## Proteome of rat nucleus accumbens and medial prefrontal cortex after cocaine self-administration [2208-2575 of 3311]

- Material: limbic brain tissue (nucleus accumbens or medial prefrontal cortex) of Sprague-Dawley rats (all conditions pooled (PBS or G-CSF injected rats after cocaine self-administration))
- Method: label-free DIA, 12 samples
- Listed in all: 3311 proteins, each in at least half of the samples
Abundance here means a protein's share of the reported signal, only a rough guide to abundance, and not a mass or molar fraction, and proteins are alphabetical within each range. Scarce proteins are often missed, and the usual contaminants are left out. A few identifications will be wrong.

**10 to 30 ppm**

- A0A0G2JWZ2 (Group of tr)
- AABR07026291.1
- Aadat
- Abca8a
- Abce1
- Ablim1
- Acaca
- Acadm
- Acads
- Acp6
- Acsf3
- Adcy5
- Agfg1
- Agfg2
- Ahcyl2
- Aimp1
- Alad
- Ankfy1
- Ankmy2
- Anlnl1
- Anp32a
- Anxa5
- Api5
- Apip
- Apmap
- Apool
- Arf4
- Arhgap21
- Arhgef9
- Arl1
- Arl6
- Arl6ip1
- Arsb
- Atg9a
- Atl2
- Bcap31
- Bcr
- Birc6
- Brinp2
- C1ql3
- C4
- Cacna1e
- Cacna2d2
- Cacng2
- Cadps2
- Camlg
- Cars2
- Cast
- Cav1
- Ccdc22
- Ccdc92
- Ccsap
- Cdk18
- Cdkl5
- Cenpv
- Chid1
- Chmp5
- Chmp6
- Ciapin1
- Cisd2
- Ckap4
- Clip1
- Col3a1
- Cope
- Coq5
- Coro2a
- Coro7
- Cpne4
- Cpsf6
- Crat
- Crtc1
- Cryab
- Cryzl1
- Csad
- Ctps2
- Cul4a
- Cul4b
- Cyb5b
- Cyb5r1
- Dab2ip
- Dazap1
- Dbndd2
- Dcaf7
- Ddx19a
- Denr
- Dhrs7
- Dhx30
- Dip2c
- Dlgap2
- Dlgap4
- Dnajb11
- Dnal1
- Dock3
- Dock4
- Dpy30
- Drg2
- Dtna
- Ecpas
- Edc4
- Efnb2
- Eif1
- Eif2b3
- Eif3i
- Eif3l
- Elavl3
- Elavl4
- Elmo2
- Emb
- Emc2
- Emc8
- Endod1
- Endog
- Entpd2
- Epb41l3
- Ephx2
- Epn3
- Erlin2
- Ero1a
- Esyt1
- Exoc1
- Exoc3
- F8a1
- Fam114a2
- Fam120a
- Fam120b
- Fbxo6
- Fibp
- Flii
- Flrt2
- Fn3krp
- Fry
- Gabra2
- Galm
- Gapvd1
- Gba
- Gclm
- Gfer
- Gid8
- Gipc1
- Gla
- Gldc
- Gpc1
- Gpcpd1
- Gpm6b
- Gpsm1
- Grhpr
- Grik2
- Grm7
- Gsta4
- Gsta6
- Gstt3
- Gucy1a1
- Gys1
- Hck
- Hdac11
- Hdgf
- Hecw2
- Hip1r
- Hmox2
- Hnrnpul1
- Hspg2
- Iah1
- Ipcef1
- Isca2
- Itfg1
- Itgb8
- Itsn1
- Kcna6
- Kcnj10
- Kif5a
- Klc2
- Kpna4
- Ktn1
- Kyat1
- L2hgdh
- Lamp1
- Lamtor2
- Lamtor3
- Lcp1
- Lman2
- Lmnb2
- LOC100912481
- LOC103690018
- LOC108348180
- LOC299282
- Lrrc4b
- Lyn
- M6pr
- Macrod1
- Map7d2
- March5
- Mboat7l1
- Metap1
- Metap2
- Mios
- Mlc1
- Mlec
- Mon2
- Msra
- Mtfp1
- Mtmr12
- Mtx3
- Mug1
- Naa15
- Nadk2
- Nampt
- Nell2
- Nol3
- Nomo1
- Nop56
- Nova1
- Nova2
- Nploc4
- Nras
- Nrxn2
- Nsmf
- Nt5c3a
- Nucb2
- Nudcd3
- Nudt5
- Nup93
- Ociad1
- Osbpl10
- Otud6b
- Oxsr1
- P01835 (Ig kappa chain C region, B allele)
- Pacs2
- Pak2
- Pak3
- Palm2
- Papss1
- Pcbp4
- Pccb
- Pcsk2
- Pde4b
- Pgap1
- Pgm2
- Pi4k2a
- Pigs
- Pik3r4
- Pir
- Plaa
- Plbd2
- Plch2
- Plxna2
- Pmpcb
- Pnn
- Poldip2
- Polr2b
- Ppif
- Ppip5k1
- Ppp2r2d
- Prodh1
- Prtfdc1
- Psme2
- Ptcd3
- Ptdss1
- Pten
- Ptpmt1
- Ptpn5
- Ptpn9
- Ptprg
- Qki
- Rab23
- Rab31
- Rab4a
- Rab8a
- Rab9b
- Rabep1
- Ranbp3
- Rbm39
- Reep1
- Reep6
- RGD1310429
- Rgs12
- Rida
- Rims2
- Rmnd1
- Rprd1b
- Rps12l7
- Rps15
- Rtn4ip1
- Rundc3a
- S100a13
- Sacs
- Scarb2
- Scfd2
- Scn1b
- Scrn3
- Scyl2
- Selenbp1
- Selenom
- Sema7a
- Sephs1
- Sept9
- Septin5
- Serpinb9
- Serpinh1
- Sf3a3
- Sf3b1
- Sh2d5
- Shisa7
- Slc12a6
- Slc12a9
- Slc17a6
- Slc24a2
- Slc25a23
- Slc25a42
- Slc39a10
- Smad2
- Smpd3
- Snrnp70
- Snta1
- Sord
- Spag9
- Sparcl1
- Sphk2
- Srrm2
- Srsf11
- Srsf4
- Sst
- Stk32c
- Stxbp3
- Syap1
- Synrg
- Syt17
- Syt3
- Tbcd
- Tbce
- Tcea1
- Tdrkh
- Tenm2
- Tfrc
- Them6
- Thrap3
- Tigar
- Timm10b
- Timm29
- Timm44
- Tmed7
- Tmem132b
- Tnks1bp1
- Tpd52l1
- Tpr
- Trappc9
- Trove2
- Ttc1
- Ttc37
- Tusc2
- U2af1
- Uba2
- Ube2z
- Umps
- Usp11
- Usp15
- Vac14
- Vamp3
- Vps28
- Vti1a
- Washc5
- Wdr26
- Wdr54
- Xpo5
- Zadh2

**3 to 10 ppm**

- Cdc42bpa
- Fam234b
- LOC100360316
- Tceal6